## Phf11 (PHD finger protein 11) in Mus musculus

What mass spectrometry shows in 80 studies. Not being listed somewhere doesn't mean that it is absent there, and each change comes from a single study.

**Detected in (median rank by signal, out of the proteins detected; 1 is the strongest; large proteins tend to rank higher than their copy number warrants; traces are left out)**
* pericytes	no. 1400 of 5000 (1 study)
* skin fibroblasts	no. 1500 of 5400 (1 study)
* liver sinusoidal endothelial cells	no. 1800 of 6500 (1 study)
* cultured microglia	no. 2200 of 7000 (1 study)
* immortalized bone marrow-derived macrophages	no. 1700 of 3500 (3 studies, 1500 to 3400)
* subcutaneous adipose tissue	no. 2600 of 8700 (1 study)
* embryonic stem cells	no. 2400 of 6800 (9 studies, middle half 1600 to 3000)
* bone marrow-derived macrophages	no. 2400 of 6300 (5 studies, 1700 to 4400)
* visceral adipose tissue	no. 2900 of 8700 (1 study)
* pluripotent stem cells	no. 2700 of 7000 (1 study)
* intestinal epithelial cells	no. 2900 of 7300 (1 study)
* RAW264.7 cells	no. 2500 of 5300 (3 studies, 2400 to 3000)
* ML-1 cells	no. 2900 of 7000 (1 study)
* peritoneal macrophages	no. 2900 of 6800 (1 study)
* spinal cord macrophages	no. 3300 of 8400 (1 study)
* lung tumor	no. 2700 of 5500 (1 study)
* glomerular endothelial cells	no. 2300 of 4000 (1 study)
* kidney glomerulus	no. 3400 of 8800 (1 study)
* brain endothelial cells	no. 2100 of 3100 (1 study)
* microglia	no. 3300 of 7200 (4 studies, 2800 to 4300)
* liver endothelial cells	no. 2600 of 4100 (1 study)
* cardiomyocytes	no. 3100 of 5500 (1 study)
* splenic red pulp macrophages	no. 3700 of 6400 (1 study)
* gastruloids	no. 3500 of 5000 (1 study)
* glomerulus	no. 4300 of 7400 (2 studies, 3800 to 4800)
* thoracic aorta	no. 4700 of 7900 (1 study)
* lung	no. 4500 of 7300 (6 studies, 2600 to 5600)
* BV-2 cells	no. 5500 of 8100 (1 study)

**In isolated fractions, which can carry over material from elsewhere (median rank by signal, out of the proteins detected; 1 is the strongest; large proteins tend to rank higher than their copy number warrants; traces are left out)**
* embryonic stem cells, nucleus	no. 1200 of 5400 (2 studies, 1200 to 1300)
* brain endothelial cells, extracellular vesicles	no. 1200 of 4900 (1 study)
* embryonic stem cells, chromatin	no. 1700 of 7900 (1 study)
* pluripotent stem cells, chromatin	no. 1600 of 5600 (1 study)

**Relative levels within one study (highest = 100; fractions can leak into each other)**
* cultured microglia 100, microglia 61, BV-2 cells 9

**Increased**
* membrane fraction of bone marrow cells from INR leukemic mice cultured ex vivo; methyl beta-cyclodextrin (24 h) vs vehicle: 1.6× (n=3)
* cytoplasmic fraction of bone marrow cells from INR leukemic mice co-cultured with bone marrow endothelial cells; Compound 27 Elovl1 inhibitor (5 days) vs vehicle: 4.2× (n=3)
* membrane fraction of bone marrow cells from INR leukemic mice co-cultured with bone marrow endothelial cells; Compound 27 Elovl1 inhibitor (7 days) vs vehicle: 2.4× (n=3)
* bone marrow-derived macrophages from mice; LPS (24 h) vs untreated, wild type: 4.5× (n=3)
* bone marrow-derived macrophages from mice; LPS (48 h) vs untreated, wild type: 4.7× (n=3)
* bone marrow-derived macrophages of C57BL/6 mice differentiated in culture with CSF1; LPS vs untreated: 3.2× (n=3)
* bone marrow-derived macrophages differentiated in vitro with M-CSF from C57BL/6J mice; LPS (10 ng/ml, 24 h) vs untreated: 3.3× (n=4)
* decellularized extracellular matrix of colon from mice; DSS colitis day 10 vs healthy: 4.1× (n=5)
* corpus callosum of mice; lysolecithin lesion at 14 dpi vs no injection: quantified only in 14 dpi (n=5)
* mouse E14 embryonic stem cells; mTOR inhibitor (48 h) vs untreated: 3.1× (n=3)
* immortalized adult-derived mouse microglial (IMG) cells; LPS (24 h) vs untreated, in wild type cells: 8.3× (n=3)
* immortalized adult-derived mouse microglial (IMG) cells; LPS (24 h) vs untreated, in Kdm5b knockout cells: 5× (n=3)
* immortalized mouse macrophages with CRISPR MARCKS knockout; LPS (24 h) vs untreated, in MARCKS knockout cells: 4.3× (n=3)
* J774.2 mouse macrophage cells; Mycobacterium tuberculosis infection (MOI 5, 24 h) vs uninfected: 2.3× (n=3)
* kidney of adult male C57BL/6 mice; sepsis-associated acute kidney injury vs sepsis without kidney injury, both 24 h after LPS: 1.8× (n=6)
* kidney of mice with hepatocyte-specific Uox deletion and control mice; liver-specific Uox knockout vs control: 1.8× (n=6)
* liver of mice; CDAHFD vs regular chow: 1.6× (n=6)
* liver of mice fed a choline-deficient, L-amino acid-defined, high-fat diet; CGI-58 ASO vs control ASO, both on CDAHFD: 1.8× (n=6)
* distant normal liver tissue of mice with hepatocellular carcinoma; HCC recurrence vs no recurrence: 1.5× (n=7)
* macrophages differentiated in culture from mouse Hoxb8 progenitors with M-CSF; LPS (100 ng/ml, 24 h) vs untrained: 11× (n=4)
* macrophages differentiated in culture from mouse Hoxb8 progenitors with M-CSF; poly(I:C) (10 µg/ml, 24 h) vs untrained: 12× (n=4)
* CD11b-positive microglia isolated from cerebrum of mice; APP NL-G-F knock-in vs wild type, 12 months old: 1.5× (n=3)
* MutuDC dendritic cell line from mouse; CpG vs mock: quantified only in CpG (n=3)
* pancreas of mice; cerulein-induced acute pancreatitis vs sham: 1.6× (n=6)
* RAW264.7-Dox-Cas9 mouse macrophage cells with Cas9 induced by doxycycline; LPS vs untreated, in ROSA control knockout cells: 4.9× (n=3)
* right ventricle of mice; Pkp2 conditional knockout vs control: 1.4× (n=5)
* right ventricle of adult mice; chronic hypoxia vs standard chow diet (normoxia): quantified only in RV hypoxia (n=4)

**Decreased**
* secreted proteins in concentrated culture supernatant of mouse 9091 pancreatic cancer cells; trametinib plus nintedanib (3 days) vs untreated: 2× (n=3)
* secreted proteins in concentrated culture supernatant of mouse 9091 pancreatic cancer cells; trametinib plus nintedanib (7 days) vs untreated: quantified only in 9091 control (n=3)
* bone marrow-derived macrophages differentiated in vitro with M-CSF from C57BL/6J mice; LPS plus dexamethasone vs LPS alone (24 h): 1.8× (n=4)
* mouse embryonic stem cells (E14TG2a) differentiated towards epiblast-like cells; 48 h of epiblast-like cell induction vs untreated: 3× (n=4)
* mouse embryonic stem cells (E14TG2a) differentiated towards epiblast-like cells; 72 h of epiblast-like cell induction vs untreated: quantified only in 0 min (n=4)
* mouse E14Tg2a embryonic stem cells; serum/LIF steady state vs 2iL ground state: 8.2× (n=3)
* mouse E14Tg2a embryonic stem cells; epiblast-like stem cells (72 h) vs 2iL ground state: 20× (n=3)
* mouse E14Tg2a embryonic stem cells; 2iL to serum/LIF for 1 day vs 2iL: 2.1× (n=3)
* mouse E14Tg2a embryonic stem cells; 2iL to serum/LIF for 3 days vs 2iL: 13× (n=3); this study has 2 more such comparisons
* epiblast-like cells differentiated for 48 h from mouse J1 embryonic stem cells vs naive mouse J1 embryonic stem cells cultured in 2i/LIF; epiblast-like cells (48 h differentiation) vs naive embryonic stem cells, both wild type: 2.6× (n=3)
* mouse embryonic stem cell-derived gastruloids; 48 h vs 0 h: 2.1× (n=3)
* mouse embryonic stem cell-derived gastruloids; 96 h vs 0 h: quantified only in 0 h (n=3)
* mouse embryonic stem cell-derived gastruloids; 120 h vs 0 h: quantified only in 0 h (n=3)
* medium conditioned for 24 h by gonadal white adipose tissue adipocytes from high-fat-diet-fed mice; medium from Atg7 knockout adipocytes vs medium from wild type adipocytes, both on high-fat diet: 2.2× (n=4)
* mouse HL-1 cardiomyocyte cells; hypoxia (10% O2) 24 h vs normoxia: 3.7× (n=3)
* mouse HL-1 cardiomyocyte cells; hypoxia (10% O2) 48 h vs normoxia: 2× (n=3)
* Hoxb8-immortalized myeloid progenitors from C57BL/6 mice differentiated into macrophages in culture; CCDC134 knockout vs control sgRen: 1.9× (n=4)
* immortalized adult-derived mouse microglial (IMG) cells; Kdm5b knockout pool vs wild type, both with LPS for 24 h: 2.1× (n=3)
* subcutaneous white adipose tissue of male C57BL/6J mice; cold (5 °C) vs thermoneutral (30 °C), 3 weeks: 1.5× (n=5)

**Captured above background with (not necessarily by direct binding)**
* streptavidin pull-downs after antibody-targeted ProtA-Turbo biotinylation in mouse embryonic stem cells; H3K9me3-targeted ProtA-Turbo vs IgG-targeted control, in Suv39h wild-type cells: 6.6× (n=2)
* streptavidin pull-downs after antibody-targeted ProtA-Turbo biotinylation in mouse embryonic stem cells; H3K9me3-targeted ProtA-Turbo vs IgG-targeted control, in Suv39h1/2 double knockout cells: 6.7× (n=3)

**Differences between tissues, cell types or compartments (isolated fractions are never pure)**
* Mus musculus; podocytes vs endothelial cells: quantified only in endothelial (n=5)

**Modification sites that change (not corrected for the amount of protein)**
* S152 phosphorylation (A6H5X4): mouse embryonic stem cells (E14TG2a) differentiated towards epiblast-like cells; 72 h of epiblast-like cell induction vs untreated: quantified only in 0 min (n=4)
* S169 phosphorylation (A6H5X4): ULK1/ULK2 double knockout mouse embryonic fibroblasts; HBSS starvation (1 h) vs fed DMEM, in ULK1-re-expressing cells: 5.1× lower (n=5)
* S169 phosphorylation (A6H5X4): mouse embryonic stem cells (E14TG2a) differentiated towards epiblast-like cells; 72 h of epiblast-like cell induction vs untreated: 6.7× lower (n=4)
* S17 phosphorylation (A6H5X4): mouse 3T3-L1 adipocytes differentiated in culture; TNF vs untreated, both insulin-stimulated: 8.4× higher (n=4)
* S17 phosphorylation (A6H5X4): mouse 3T3-L1 adipocytes differentiated in culture; TNF vs untreated, both unstimulated: 9× higher (n=4)
* S17 phosphorylation (A6H5X4): ULK1/ULK2 double knockout mouse embryonic fibroblasts; HBSS starvation (1 h) vs fed DMEM, in ULK1-re-expressing cells: 2.7× lower (n=5)
* S170 phosphorylation (A6H5X4): Erk1-knockout, Erk2-null mouse embryonic stem cells expressing analogue-sensitive Erk2 Q103A and inducible cRAF-ErT2; 4OHT induction of cRAF-ErT2 (2 h) vs non-induced, both with DMSO: 1.3× higher (n=3)
* S326 phosphorylation (A6H5X4): mouse embryonic stem cells (E14TG2a) differentiated towards epiblast-like cells; 72 h of epiblast-like cell induction vs untreated: 15× lower (n=4)
* S333 phosphorylation (A6H5X4): mouse embryonic stem cells (E14TG2a) differentiated towards epiblast-like cells; 72 h of epiblast-like cell induction vs untreated: 2.2× lower (n=4)
* S336 phosphorylation (A6H5X4): mouse 3T3-L1 adipocytes differentiated in culture; dexamethasone vs untreated, both unstimulated: 3.7× higher (n=4)